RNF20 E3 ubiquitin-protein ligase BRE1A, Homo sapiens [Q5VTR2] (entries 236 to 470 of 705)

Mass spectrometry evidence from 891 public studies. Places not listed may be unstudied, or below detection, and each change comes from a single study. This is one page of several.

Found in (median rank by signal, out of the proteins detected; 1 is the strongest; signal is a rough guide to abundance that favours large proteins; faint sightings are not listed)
HFFF-TERT fibroblasts (Homo sapiens with human cytomegalovirus) [#1900 of 5800 (1 study)]
HCT-15 cells [#1900 of 5900 (2 studies, 1200 to 2700)]
AML cells [#1900 of 5800 (4 studies, 450 to 3200)]
medulloblastoma [#2200 of 7700 (2 studies, 2000 to 2400)]
MEG-01 cells [#2200 of 7300 (2 studies, 1500 to 2800)]
Huh7 cells [#2200 of 7400 (9 studies, middle half 1700 to 3200)]
HPB-ALL cells [#1400 of 3200 (1 study)]
LS174T cells [#1800 of 4700 (2 studies, 1700 to 1800)]
Flp-In 293 cells [#2200 of 7700 (1 study)]
MCF-7 cells [#1900 of 5600 (24 studies, middle half 1200 to 2500)]
telencephalic organoids [#2000 of 5900 (1 study)]
soleus muscle [#2000 of 5800 (1 study)]
hematopoietic stem cells [#1500 of 3500 (1 study)]
hESC-derived organoids [#2200 of 7200 (1 study)]
acute myeloid leukemia cells [#1700 of 4300 (1 study)]
AML blasts [#1800 of 5000 (1 study)]
LM3 cells [#1900 of 5300 (1 study)]
MDA-MB-231-LM2 cells [#1900 of 5600 (1 study)]
Calu-3 cells (Homo sapiens with Severe acute respiratory syndrome coronavirus 2) [#2200 of 7400 (4 studies, 900 to 3300)]
BJ-5ta cells [#2100 of 6400 (1 study)]
MIA PaCa-2 cells [#2000 of 6100 (8 studies, middle half 1700 to 2200)]
MNT-1 cells [#2000 of 5800 (2 studies, 1200 to 2800)]
gastric cancer cell lines [#2300 of 7500 (1 study)]
P12-ICHIKAWA cells [#1500 of 3300 (1 study)]
RPMI-8226 cells [#2100 of 6200 (2 studies, 1200 to 2900)]
PEER cells [#1500 of 3400 (1 study)]
skin tumor [#2100 of 6500 (1 study)]
A549 cells (Homo sapiens with Influenza B virus) [#1900 of 5300 (1 study)]
melanoma [#2300 of 7400 (2 studies, 1700 to 2800)]
low-grade serous ovarian carcinoma cell lines [#2000 of 5500 (1 study)]
HFFF2 cells [#2200 of 6700 (1 study)]
SW480 cells [#2200 of 6900 (7 studies, 520 to 3000)]
iPSC-derived astrocytes (Homo sapiens with JC polyomavirus) [#2300 of 7600 (1 study)]
AC16 cells [#2200 of 6500 (2 studies, 2100 to 2200)]
Caki-2 cells [#1500 of 3300 (1 study)]
WPMY-1 cells [#1500 of 3100 (1 study)]
ARPE-19 cells [#2200 of 6600 (2 studies, 1000 to 3400)]
Calu-3 cells [#2400 of 7400 (2 studies, 1500 to 3200)]
BT-474 cells [#2100 of 5800 (4 studies, 880 to 2700)]
NCI-H23 cells [#2100 of 6100 (2 studies, 1900 to 2400)]
MOLM-13 cells [#2100 of 5800 (3 studies, 1500 to 2700)]
iPSC-derived cardioids [#1900 of 4600 (1 study)]
peripheral blood AML blasts [#2100 of 5500 (1 study)]
DAOY cells [#2100 of 5900 (2 studies, 2000 to 2200)]
memory T cells [#2100 of 5500 (1 study)]
MAST109 cells [#2600 of 8700 (1 study)]
MelJuSo cells [#2300 of 6700 (1 study)]
peripheral blood leukemia cells [#2100 of 5600 (3 studies, 2100 to 2200)]
143B cells [#1900 of 4500 (1 study)]
monocytes [#1800 of 3900 (1 study)]
dermal microvascular endothelial cells [#2300 of 6700 (2 studies, 890 to 3700)]
SUM159PT cells [#2100 of 5600 (5 studies, 1000 to 3000)]
OVCAR-3 cells [#2600 of 8700 (2 studies, 2500 to 2800)]
mesenchymal stem cells [#2400 of 6900 (2 studies, 2000 to 2700)]
pancreas [#2300 of 6300 (2 studies, 1500 to 3000)]
SU-DIPGXIII cells [#1500 of 2600 (1 study)]
intermediate monocytes [#1800 of 4100 (1 study)]
Caki-1 cells [#1700 of 3400 (1 study)]
peripheral blood mononuclear cells [#2200 of 6100 (4 studies, 1200 to 3300)]
AsPC-1 cells [#2100 of 5300 (2 studies, 1700 to 2500)]
thymus [#1600 of 3100 (1 study)]
Mast97 cells [#2700 of 8700 (1 study)]
VCaP cells [#2300 of 6300 (2 studies, 1400 to 3200)]
epidermis [#1500 of 2600 (1 study)]
naive T cells [#2100 of 5400 (1 study)]
neuroblastoma cells [#1800 of 3800 (1 study)]
THP-1 cells (Homo sapiens with Semliki Forest virus) [#2100 of 4900 (1 study)]
SW48 cells [#1700 of 3400 (1 study)]
HBEC3-KT cells [#2000 of 4600 (1 study)]
THP-1 cells [#2100 of 5000 (16 studies, middle half 1300 to 2400)]
Expi293F cells [#1700 of 3400 (1 study)]
iPS cells [#1800 of 3800 (4 studies, 1500 to 2500)]
U251 cells [#2400 of 6600 (2 studies, 2100 to 2700)]
SK-MEL-2 cells [#2400 of 6600 (1 study)]
A2780 cells [#2600 of 7600 (2 studies, 2300 to 2800)]
HMC3 cells [#2700 of 8100 (2 studies)]
SW1463 cells [#2800 of 8600 (1 study)]
ACHN cells [#1700 of 3400 (1 study)]
DKFZ-BT66 cells [#2300 of 5700 (1 study)]
colorectal cancer organoids [#2400 of 6300 (2 studies, 1200 to 3500)]
92-1 cells [#1600 of 2900 (1 study)]
pelvis [#2200 of 5400 (1 study)]
occipital cortex [#1900 of 3800 (1 study)]
brain endothelial cells [#2800 of 8500 (1 study)]
SNU-387 cells [#2400 of 6300 (2 studies, 1700 to 3100)]
activated CD4+ T cells [#1800 of 3400 (1 study)]
SK-BR-3 cells [#2300 of 5700 (2 studies, 2000 to 2500)]
peripheral blood leukocytes [#1900 of 4100 (1 study)]
SCC61 cells [#1700 of 3300 (1 study)]
OE33 cells [#2100 of 4600 (2 studies, 1900 to 2300)]
HEK293A cells [#2000 of 4400 (1 study)]
THP-1 macrophages [#2200 of 5200 (4 studies, 1400 to 3200)]
SK-N-BE(2) cells [#2500 of 6600 (2 studies, 1500 to 3500)]
K562 cells [#2400 of 6200 (20 studies, middle half 1600 to 3100)]
A673 cells [#2400 of 5900 (2 studies, 2100 to 2600)]
A1847 cells [#2000 of 4400 (1 study)]
aortic endothelial cells [#2900 of 8600 (1 study)]
NCI-H2030 cells [#2300 of 5600 (2 studies, 2200 to 2500)]
BT40 cells [#2100 of 4600 (1 study)]
Capan-2 cells [#2200 of 4900 (1 study)]
MRC-5 cells [#2100 of 4700 (2 studies, 1900 to 2400)]
kidney tubulointerstitium [#2600 of 6800 (1 study)]
prefrontal cortex [#2900 of 8500 (1 study)]
EGI-1 cells [#2400 of 5800 (1 study)]
low-grade serous ovarian cancer cells [#1800 of 3400 (1 study)]
mobilized peripheral blood CD34+ cells [#2900 of 8300 (1 study)]
colon cancer cells [#2400 of 6100 (1 study)]
SEM cells [#2800 of 8100 (1 study)]
SK-MEL-239 cells [#2100 of 4700 (1 study)]
DU145 cells [#2500 of 6200 (2 studies, 2400 to 2500)]
liver sinusoidal endothelial cells [#2600 of 6800 (1 study)]
cancer-associated fibroblasts [#2600 of 6700 (2 studies, 1800 to 3300)]
pancreatic cancer cells [#2500 of 6300 (3 studies, 2400 to 2500)]
iPSC-derived microglia [#2600 of 6700 (2 studies, 1700 to 3500)]
SK-OV-3 cells [#2100 of 4400 (2 studies, 1600 to 2600)]
UM-UC-3 cells [#2000 of 4100 (2 studies, 1700 to 2300)]
colon organoids [#2300 of 5400 (2 studies, 2200 to 2400)]
DKFZ-BT40 cells [#2400 of 5600 (1 study)]
fibroblastic foci [#1600 of 2700 (1 study)]
OPM-2 cells [#2900 of 8100 (1 study)]
RD cells [#2800 of 7700 (2 studies, 2800 to 2900)]
induced regulatory T cells [#1900 of 3500 (1 study)]
MV4-11 cells [#2600 of 6300 (6 studies, 1400 to 4000)]
HUVEC [#2600 of 6500 (5 studies, 2300 to 3500)]
SiHa cells (Homo sapiens with Human papillomavirus type 16) [#2000 of 3900 (1 study)]
AGS cells [#2400 of 5300 (3 studies, 1800 to 2900)]
kidney tubules [#2300 of 5000 (1 study)]
HPAF-II cells [#2300 of 4900 (1 study)]
T cells [#2200 of 4400 (5 studies, 1700 to 3300)]
NCI-H660 cells [#3200 of 9500 (1 study)]
PC-3 cells [#2800 of 7500 (5 studies, 2000 to 4300)]
astrocytes (Homo sapiens with Human immunodeficiency virus 1 with Severe acute respiratory syndrome coronavirus 2) [#2400 of 5600 (1 study)]
valve interstitial cells [#2800 of 7600 (1 study)]
SQ20B cells [#1900 of 3200 (1 study)]
pericytes (Homo sapiens with Severe acute respiratory syndrome coronavirus 2) [#2600 of 6500 (1 study)]
kidney endothelial cells [#3000 of 8500 (1 study)]
KM12SM cells [#2700 of 6700 (1 study)]
leukemic stem/progenitor cells [#2900 of 7800 (1 study)]
KM12C cells [#2700 of 6800 (1 study)]
skull [#2400 of 5100 (1 study)]
RCC4 cells [#2600 of 6300 (1 study)]
cerebral organoids [#2600 of 6500 (6 studies, 2200 to 2900)]
pleura [#2500 of 5500 (1 study)]
pericytes (Homo sapiens with Human immunodeficiency virus 1 with Severe acute respiratory syndrome coronavirus 2) [#2700 of 6500 (1 study)]
PC-3 and PC-3M cells [#1700 of 2600 (1 study)]
tonsil [#2300 of 5000 (1 study)]
BE(2)-C cells [#2500 of 5400 (2 studies, 1600 to 3300)]
SUP-T1 cells [#1900 of 3100 (1 study)]
trophectoderm-like cells [#3100 of 8600 (1 study)]
lung endothelial cells [#3100 of 8500 (1 study)]
MCF7-TR cells [#1900 of 3100 (1 study)]
iPSC-derived neurons [#2800 of 6800 (6 studies, 1900 to 3600)]
brain [#2700 of 6300 (1 study)]
HPNE cells [#2400 of 4900 (1 study)]
skin-derived mast cells [#2200 of 4100 (1 study)]
bladder cancer cell lines [#2400 of 4900 (1 study)]
vertebra [#2600 of 5700 (1 study)]
iPSC-derived podocytes [#2000 of 3400 (1 study)]
glioblastoma stem cells [#2000 of 3400 (1 study)]
trophoblast stem cells [#2500 of 5200 (2 studies, 1700 to 3300)]
BeWo b30 cells [#2200 of 4000 (1 study)]
pancreatic islets [#2900 of 6900 (1 study)]
RPTEC/TERT1 cells [#2200 of 4000 (1 study)]
astrocytes (Homo sapiens with Severe acute respiratory syndrome coronavirus 2) [#2600 of 5600 (1 study)]
teratoma [#2000 of 3400 (1 study)]
liver endothelial cells [#3200 of 8400 (1 study)]
cardiac endothelial cells [#3200 of 8400 (1 study)]
HFF-1 cells (Homo sapiens with Human betaherpesvirus 5) [#2500 of 5100 (1 study)]
dentate gyrus [#2400 of 4900 (1 study)]
neutrophils [#1900 of 3000 (3 studies, 1400 to 2500)]
HepG2 cells [#2800 of 6400 (18 studies, middle half 2400 to 3200)]
retinal pigment epithelium [#3000 of 7100 (1 study)]
lung adenocarcinoma cells [#3000 of 7100 (2 studies, 980 to 5000)]
AMO-1 cells [#2200 of 3900 (2 studies, 1600 to 2800)]
choroid plexus organoids [#2800 of 6300 (1 study)]
RD cells (Homo sapiens with Enterovirus A71) [#1800 of 2600 (1 study)]
SeAx cells [#2100 of 3500 (1 study)]
pericytes [#2900 of 6500 (1 study)]
blood outgrowth endothelial cells [#3300 of 8300 (1 study)]
CD4+ T cells [#3200 of 7700 (2 studies, 2500 to 3800)]
breast [#2900 of 6600 (2 studies, 1600 to 4200)]
HEK293T cells (Homo sapiens with Severe acute respiratory syndrome coronavirus 2) [#2600 of 5200 (1 study)]
HEK293 Flp-In cells [#3300 of 8400 (1 study)]
head and neck squamous cell carcinoma tumor [#3500 of 9200 (1 study)]
keratinocytes [#2400 of 4300 (3 studies, 1800 to 3400)]
cortical organoids [#2500 of 4900 (3 studies, 2200 to 2800)]
skin [#2300 of 4100 (2 studies, 2000 to 2600)]
low-density neutrophils [#2100 of 3200 (1 study)]
RPE1 cells [#2600 of 5100 (2 studies, 2200 to 3000)]
synovial membrane [#3000 of 7000 (1 study)]
Panc 10.05 cells [#2700 of 5500 (1 study)]
iPSC-derived macrophages [#3100 of 7200 (2 studies, 3000 to 3100)]
Hs 766T cells [#1900 of 2700 (1 study)]
SCC-25 cells [#2100 of 3300 (1 study)]
LPS141 cells [#3000 of 6600 (1 study)]
exocrine pancreas [#3000 of 6700 (1 study)]
LX-2 cells [#3100 of 7300 (2 studies, 2700 to 3500)]
spleen [#2100 of 3200 (1 study)]
astrocytes [#2700 of 5600 (1 study)]
KCNR cells [#3400 of 8700 (1 study)]
MCF10A cells [#3100 of 7200 (5 studies, 2300 to 3400)]
HSMM-C3 cells [#2400 of 4100 (1 study)]
PSN1 cells [#3500 of 8900 (1 study)]
urothelial tumor cells [#2200 of 3700 (1 study)]
HFF-1 cells [#3100 of 7200 (2 studies, 2800 to 3400)]
NCI-H838 cells [#2100 of 3100 (1 study)]
OMM2.5 cells [#2100 of 3400 (1 study)]
adrenal gland [#3100 of 6900 (2 studies, 3000 to 3100)]
OKF6/TERT1 cells [#2400 of 4100 (1 study)]
hepatic stellate cells [#3000 of 6400 (1 study)]
OV81.2 cells [#3200 of 7200 (1 study)]
ChiPS4 cells [#2300 of 3900 (1 study)]
enteroids [#3000 of 6300 (1 study)]
bronchial epithelial cells [#2500 of 4600 (2 studies, 1600 to 3500)]
urothelial tumoroids [#2300 of 3800 (1 study)]
iPSC-derived cardiomyocytes [#3000 of 6400 (4 studies, 2300 to 4000)]
cardiac organoids [#2700 of 5200 (2 studies, 2200 to 3200)]
RH36 cells [#2500 of 4300 (1 study)]
Panc-1 cells [#3100 of 6600 (5 studies, 1500 to 3300)]
CD34+ bone marrow cells [#2400 of 4100 (1 study)]
colorectal tumor [#3400 of 8000 (2 studies, 3200 to 3600)]
HepAD38 cells [#2500 of 4400 (1 study)]
DLD-1 cells [#2300 of 3800 (9 studies, middle half 1600 to 2800)]
HMy2.C1R cells [#3400 of 7700 (1 study)]
esophagus [#2900 of 5900 (2 studies, 2900 to 3000)]
ileum [#2300 of 3500 (1 study)]
monocyte-derived macrophages [#2900 of 5800 (5 studies, 2400 to 3500)]
iPSC-derived myoblasts [#2900 of 5700 (1 study)]
skin fibroblasts [#2900 of 5700 (3 studies, 1700 to 4400)]
LP-1 cells [#3500 of 8100 (1 study)]
CD4+CCR6+ T cells [#2800 of 5000 (1 study)]
JSQ-3 cells [#2200 of 3300 (1 study)]
blood neutrophils [#2500 of 4000 (5 studies, 1900 to 3100)]
Purkinje cells [#2300 of 3400 (1 study)]
SCaBER cells [#2900 of 5400 (1 study)]